== Large ribosomal subunit protein bL35 (rpmI), Pseudomonas aeruginosa ==

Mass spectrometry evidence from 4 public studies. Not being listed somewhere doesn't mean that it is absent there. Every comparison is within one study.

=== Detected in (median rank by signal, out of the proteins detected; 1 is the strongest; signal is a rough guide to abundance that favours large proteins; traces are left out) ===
- cultured cells (Pseudomonas aeruginosa with Pseudomonas phage phiKZ); #240 of 3300 (1 study)

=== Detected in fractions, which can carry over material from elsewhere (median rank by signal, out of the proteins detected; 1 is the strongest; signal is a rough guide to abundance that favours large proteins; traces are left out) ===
- cultured cells, membranes; #270 of 3600 (1 study)

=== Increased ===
- Pseudomonas aeruginosa cultured in LB medium to early stationary phase; oxaborole-resistant mutant 5 vs wild type: 1.8× (n=4)
- Pseudomonas aeruginosa cultured in LB medium to early stationary phase; oxaborole-resistant mutant 7 vs wild type: 1.6× (n=4)
- Pseudomonas aeruginosa cultured in LB medium to early stationary phase; oxaborole-resistant mutant 10 vs wild type: 1.9× (n=4)
- Pseudomonas aeruginosa cultured in LB medium to early stationary phase; oxaborole-resistant mutant 11 vs wild type: 2.6× (n=4)
- Pseudomonas aeruginosa UCBPP-PA14 cells in MOPS minimal medium; 24 h carbon starvation (after nitrogen starvation) vs 48 h nitrogen starvation: 5.3× (n=4)